Mus musculus Spliceosome-associated protein CWC27 homolog (Cwc27)

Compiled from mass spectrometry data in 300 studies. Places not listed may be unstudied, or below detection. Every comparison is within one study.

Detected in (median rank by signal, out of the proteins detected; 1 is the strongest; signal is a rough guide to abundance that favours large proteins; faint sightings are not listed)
Pfa1 embryonic fibroblasts; #970 of 2800 (1 study)
pluripotent stem cells; #1700 of 7000 (1 study)
retinal progenitor cells; #1500 of 4700 (1 study)
Neuro-2a cells; #1900 of 7200 (2 studies, 1400 to 2400)
BV-2 cells; #1700 of 6100 (4 studies, 1200 to 2200)
Th17 cells; #1600 of 4600 (2 studies, 1500 to 1600)
bone marrow inflammatory monocytes; #1900 of 6700 (1 study)
B cells; #1900 of 6000 (3 studies, 1700 to 2600)
activated CD4+ T cells; #1700 of 4600 (2 studies)
pre-B cells; #1400 of 3000 (2 studies, 1200 to 1600)
preMegE bone marrow progenitors; #1700 of 4200 (1 study)
activated splenocytes; #1800 of 5000 (1 study)
MH22a cells; #2100 of 6300 (1 study)
lung fibroblasts; #2300 of 7100 (1 study)
somites; #2400 of 7500 (1 study)
E0771 cells; #2100 of 6000 (1 study)
marginal zone B cells; #1900 of 4900 (1 study)
splenic marginal zone B cells; #1900 of 4900 (1 study)
neuroblastoma tumor; #2500 of 8200 (2 studies, 2000 to 3000)
gastruloids; #2000 of 5000 (1 study)
embryonic stem cells; #2000 of 5000 (24 studies, middle half 1600 to 2200)
cortical neurons (Mus musculus with West Nile virus); #2000 of 4800 (1 study)
CLU177 cells; #1800 of 4100 (1 study)
KP-1 cells; #1700 of 3600 (1 study)
spleen B cells; #2200 of 5900 (2 studies, 2100 to 2200)
lymph node T cells; #2400 of 7000 (1 study)
mini-oocytes; #2300 of 6000 (1 study)
Th2 cells; #2500 of 7200 (2 studies, 730 to 4200)
immortalized bone marrow-derived macrophages; #1900 of 3900 (4 studies, 720 to 2400)
bone marrow pro/pre-B cells; #1900 of 4200 (1 study)
preCFU-E bone marrow progenitors; #2000 of 4400 (1 study)
blood progenitor cells; #2700 of 8300 (1 study)
activated B cells; #2700 of 7800 (2 studies, 2600 to 2700)
colon; #2900 of 8800 (3 studies, 2300 to 5000)
embryo head; #2600 of 7400 (1 study)
podocytes; #2700 of 7400 (1 study)
Hoxb8 progenitor cells; #2100 of 4800 (1 study)
CD8+ T cells; #2600 of 6600 (13 studies, middle half 2300 to 3000)
lung adenocarcinoma cells; #2400 of 5500 (1 study)
forebrain; #2800 of 7600 (1 study)
naive CD8+ T cells; #2200 of 4700 (2 studies, 1600 to 2800)
colon epithelium (Mus musculus with Citrobacter rodentium); #2600 of 6300 (1 study)
KPK cells; #2000 of 3700 (1 study)
Ba/F3 cells; #2400 of 5300 (2 studies, 2200 to 2600)
MutuDC cells; #2700 of 6400 (1 study)
GT1-7 cells; #2100 of 4200 (1 study)
mIMCD-3 cells; #2400 of 5100 (2 studies, 2000 to 2700)
kidney medullary cells; #2200 of 4200 (1 study)
spermatogonia; #2600 of 5900 (2 studies, 2500 to 2700)
lineage-negative bone marrow cells; #2100 of 4000 (1 study)
CD4+ T cells; #2900 of 7100 (7 studies, 1600 to 4700)
small cell lung cancer cells; #2600 of 5700 (1 study)
Pfa1 cells; #2200 of 4100 (1 study)
ovary; #3100 of 7900 (1 study)
femur; #2700 of 6200 (1 study)
embryo; #2500 of 5400 (2 studies, 2400 to 2700)
blastocyst; #2300 of 4400 (3 studies, 2200 to 2900)
B16-F10 cells; #3000 of 7400 (1 study)
LLC cells; #2600 of 5500 (1 study)
fetal liver HSPCs; #2200 of 3800 (1 study)
neural stem cells; #2200 of 4000 (3 studies, 1700 to 2600)
T cells; #3000 of 7400 (1 study)
C2C12 cells; #2800 of 6100 (2 studies, 2500 to 3000)
Hepa 1-6 cells; #2800 of 6100 (2 studies, 2000 to 3600)
pancreatic islets; #3300 of 8400 (3 studies, 2800 to 4000)
LM3 cells; #2700 of 5800 (1 study)
naive CD4+ T cells; #2300 of 4200 (2 studies, 2000 to 2600)
natural killer cells; #2400 of 4600 (2 studies, 2200 to 2700)
cytotoxic T cells; #2900 of 6600 (5 studies, 2600 to 3200)
head; #2800 of 5800 (1 study)
late 1-cell embryo; #2700 of 5200 (2 studies, 2500 to 2900)
astrocytes; #3100 of 6800 (2 studies, 2300 to 3800)
IMG microglial cells; #3300 of 7700 (2 studies, 3200 to 3400)
embryonic fibroblasts; #3000 of 6400 (19 studies, middle half 2300 to 3500)
hepatoma cells; #3500 of 8600 (1 study)
retina; #2800 of 5400 (6 studies, 1500 to 5100)
neocortex; #2700 of 5100 (1 study)
morula; #2500 of 4300 (2 studies, 2200 to 2800)
MII oocytes; #2800 of 5200 (2 studies, 2700 to 2800)
pelvis; #3000 of 6100 (1 study)
neural retina; #3000 of 6200 (2 studies, 2900 to 3100)
Hoxb8-derived macrophages; #2700 of 5100 (2 studies, 2000 to 3500)
iKras PDAC cells; #2700 of 5100 (1 study)
round spermatids; #3000 of 6100 (2 studies, 2600 to 3400)
spinal cord neural stem cells; #2800 of 5400 (1 study)
BMA3.1A7 cells; #2900 of 5500 (1 study)
cortical neurons; #2900 of 5500 (3 studies, 2200 to 4000)
late 2-cell embryo; #2800 of 5200 (2 studies, 2700 to 3000)
cancer-associated fibroblasts; #2900 of 5500 (1 study)
cardiac outflow tract; #3100 of 6200 (1 study)
J774A.1 cells; #3100 of 5900 (1 study)
spleen T cells; #2300 of 3300 (1 study)
pancreatic cancer organoids; #2900 of 5100 (1 study)
pancreatic cancer cells; #3400 of 7100 (1 study)
microglia; #3100 of 6100 (8 studies, middle half 2800 to 3500)
thymus; #3600 of 7900 (2 studies, 3500 to 3700)
spinal cord macrophages; #3700 of 8400 (1 study)
NIH-3T3 cells; #3200 of 6200 (4 studies, 2800 to 3600)
subcutaneous adipose tissue; #3200 of 6200 (2 studies, 520 to 5800)
intestine; #3600 of 7800 (2 studies, 2700 to 4500)
stomach; #3600 of 8000 (2 studies, 3100 to 4200)
spinal cord stem cell cultures; #2900 of 4900 (1 study)
embryonic cerebral cortex; #3200 of 6200 (2 studies, 3100 to 3300)
forearm bone; #3300 of 6400 (1 study)
posterior presomitic mesoderm; #3500 of 7400 (1 study)
spermatocytes; #3400 of 7000 (1 study)
cultured microglia; #3400 of 7000 (1 study)
primary myoblasts; #2900 of 5000 (2 studies, 2300 to 3600)
glomeruli; #4100 of 9700 (1 study)
anterior presomitic mesoderm; #3600 of 7500 (1 study)
testis; #3600 of 7800 (4 studies, 2400 to 4900)
spleen; #3700 of 8100 (7 studies, 2900 to 4100)
immortalized macrophages; #2900 of 4900 (1 study)
fibroblasts; #3400 of 6400 (2 studies, 2900 to 3800)
bone marrow neutrophils; #2700 of 4100 (2 studies)
AML cells; #3100 of 5600 (1 study)
muscle stem cells; #3500 of 6900 (1 study)
γδT17 cells; #3300 of 6100 (1 study)
CGR8 cells; #3300 of 6000 (1 study)
cortical GFP-negative cells; #2900 of 4700 (1 study)
peritoneal exudate cells; #2900 of 4700 (1 study)
bone marrow monocytes; #2800 of 4200 (1 study)
pancreatic epithelial cells; #3200 of 5400 (1 study)
hepatocytes; #3300 of 5900 (2 studies, 1700 to 5000)
glomerulus; #3700 of 7400 (2 studies, 2600 to 4900)
liver sinusoidal endothelial cells; #3600 of 6500 (1 study)
intestinal organoids; #3200 of 5300 (2 studies, 3200 to 3300)
cerebellum; #3600 of 6700 (4 studies, 3200 to 4900)
skeletal muscle; #3900 of 7500 (2 studies, 3400 to 4400)
peritoneal mast cells; #3100 of 4700 (1 study)
bone marrow-derived macrophages; #3600 of 6300 (5 studies, 3400 to 4300)
Paneth cells; #3100 of 4600 (1 study)
MEF cells; #3300 of 5100 (1 study)
lung tumor; #3400 of 5500 (1 study)
Paneth cells (Mus musculus with Salmonella enterica); #3200 of 4600 (1 study)
RAW264.7 cells; #3400 of 5300 (3 studies, 2300 to 3500)
peritoneal macrophages; #3900 of 6800 (1 study)
midbrain; #3300 of 5100 (1 study)
small intestine; #3900 of 6900 (1 study)
bEnd.3 cells; #3400 of 5300 (2 studies, 3300 to 3600)
heart; #3700 of 5900 (3 studies, 3300 to 4800)
heart left ventricle; #3400 of 5100 (1 study)
colon epithelial cells; #4000 of 6800 (3 studies, 2500 to 4700)
intestinal epithelial cells; #4200 of 7300 (1 study)
MIN6 cells; #4500 of 8300 (1 study)
kidney; #4300 of 7400 (6 studies, 3200 to 5900)
brain; #4900 of 9400 (3 studies, 4500 to 6200)
cerebral cortex; #4300 of 6900 (4 studies, 1800 to 4500)
blood myeloid cells; #4000 of 6000 (1 study)
N9 microglia; #4100 of 6300 (1 study)
brown adipose tissue; #4300 of 7000 (2 studies, 3200 to 5500)
preosteoclasts; #3900 of 5600 (1 study)
paw skin; #4300 of 6900 (2 studies, 4200 to 4500)
B16 cells; #3900 of 5600 (1 study)
liver; #4200 of 6500 (13 studies, middle half 3300 to 4400)
hematopoietic progenitor cells; #4300 of 6600 (1 study)
visceral adipose tissue; #4200 of 6400 (2 studies, 2600 to 5800)
hippocampus; #4400 of 7000 (6 studies, 4200 to 5100)
pancreas; #4800 of 7900 (1 study)
striatum; #4500 of 7000 (2 studies, 3200 to 5900)
tenocytes; #4300 of 6200 (1 study)
lung; #4600 of 7300 (8 studies, middle half 4100 to 5300)
prefrontal cortex; #4500 of 6400 (1 study)
splenic red pulp macrophages; #4500 of 6400 (1 study)
ML-1 cells; #4700 of 7000 (1 study)
thalamus; #5500 of 8800 (1 study)
thoracic aorta; #5300 of 7900 (1 study)
primary neurons; #5800 of 9200 (1 study)
kidney glomerulus; #6100 of 8800 (1 study)

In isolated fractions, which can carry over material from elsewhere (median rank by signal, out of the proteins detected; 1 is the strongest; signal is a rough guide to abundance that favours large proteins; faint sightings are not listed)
retina photoreceptor segments, photoreceptor segments; #460 of 3000 (1 study)
embryonic stem cells, nucleus; #800 of 6700 (1 study)
embryonic stem cells, chromatin; #720 of 3500 (3 studies, 520 to 840)
embryonic stem cells, nuclear extract; #870 of 3800 (1 study)
epiblast stem cells, chromatin; #1100 of 4000 (1 study)
early differentiated embryonic stem cells, chromatin; #1100 of 4200 (1 study)
bone marrow, cytoplasm; #2100 of 8000 (1 study)

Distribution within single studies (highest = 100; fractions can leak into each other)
blastocyst 100, late 1-cell embryo 73, MII oocytes 67, late 2-cell embryo 61, down to 4-cell embryo 47
microglia 100, BV-2 cells 90, cultured microglia 30
liver 100, brain 57, kidney 51
cerebellum 100, olfactory bulb 65, tectum 65, septum 58, down to hippocampus 48
fractions of 4T1 cells: large extracellular vesicles 100, small extracellular vesicles 53, motile vesicles 39, 2800 g pellet 14, down to blebbisomes 3

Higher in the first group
EpCAM+ colonic epithelial cells sorted from distal colon of C57BL/6 mice | wild-type C. rodentium-attached cells (6 dpi) vs uninfected | 1.4x (n=3)
EpCAM+ colonic epithelial cells sorted from distal colon of C57BL/6 mice | CRM12 C. rodentium-attached cells (6 dpi) vs uninfected | 1.4x (n=3)
intestinal epithelial cells isolated from the colon of mice | wild-type Citrobacter rodentium infection vs uninfected | 1.3x (n=2)
cultured primary mouse mast cells | IL-4 and IL-33 vs untreated | 1.8x (n=4)
sorted male germ cells from mouse testis | zygotene vs leptotene spermatocytes | 2.4x (n=3)

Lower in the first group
cytoplasmic fraction of bone marrow cells from INR leukemic mice co-cultured with bone marrow endothelial cells | Compound 27 Elovl1 inhibitor (5 days) vs vehicle | 1.8x (n=3)
brain of C57BL/6J mice | 4 weeks vs 1 week of age | 1.6x (n=9)
mouse embryonic fibroblasts and early iPSC colonies during reprogramming with Yamanaka factors | CYLD-deficient vs wild-type, day 4 of reprogramming | 1.7x (n=3)
mouse EPP2 pancreatic cancer cells with doxycycline-induced Cas9 | Ctu1 knockout vs control, both DMSO | 1.6x (n=5)
mouse EPP2 pancreatic cancer cells with doxycycline-induced Cas9 | Elp3 knockout vs control, both DMSO | 1.6x (n=5)
mouse EPP2 pancreatic cancer cells with doxycycline-induced Cas9 | Ctu1 knockout vs control, both with 50 nM rapamycin | 1.5x (n=5)
mouse EPP2 pancreatic cancer cells with doxycycline-induced Cas9 | Elp3 knockout vs control, both with 50 nM rapamycin | 1.5x (n=5)
mouse embryonic stem cell-derived gastruloids | 96 h vs 0 h | 1.9x (n=3)
mouse embryonic stem cell-derived gastruloids | 120 h vs 0 h | 1.8x (n=3)
neutrophils differentiated from mouse Hoxb8 cells for 4 days vs mouse Hoxb8 cell-derived progenitors, before differentiation | day 4 neutrophils vs day 0 progenitors, control cells | 2.3x (n=3)
hypothalamus of male diet-induced obese C57BL/6J mice | GLP-1RA vs vehicle | 2.9x (n=5)
kidney of C57BL/6J mice | 4 weeks vs 1 week of age | 2.1x (n=10)
oocytes isolated from mouse ovaries | postnatal day 10 vs day 5 | 1.9x (n=6)
pancreatic islets of female mice | beta-cell Vps41 knockout vs floxed control | 1.8x (n=3)

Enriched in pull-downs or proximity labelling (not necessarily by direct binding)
anti-GFP pull-downs from nuclear extracts of mouse E14 embryonic stem cells | Mta2-GFP pull-down vs untagged control pull-down | quantified only in Mta2 bait (n=3, technical repeats)

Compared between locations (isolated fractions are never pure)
Mus musculus | cerebellum vs frontal cortex | 1.7x higher (n=8)
Mus musculus | Lgr5-high cells vs Lgr5-low cells | 1.7x lower (n=12)
Mus musculus | liver vs brain | 1.7x higher (n=2)
mouse neural stem cells | nucleus vs whole cell input | 1.6x higher (n=4)
Mus musculus | outer nuclear layer vs photoreceptor segments, in control mice | 7.3x lower (n=6)

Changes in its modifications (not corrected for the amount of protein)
S163 phosphorylation (Q3TKY6): mouse embryonic stem cells grown in SILAC medium | etoposide (0.5 µM, 4 h) vs untreated | 1.6x higher (n=2)
S250 phosphorylation (Q3TKY6): mouse Ba/F3 pro-B cells expressing JAK2 V617F | Ybx1 shRNA knockdown vs non-targeting shRNA | 1.7x lower (n=4)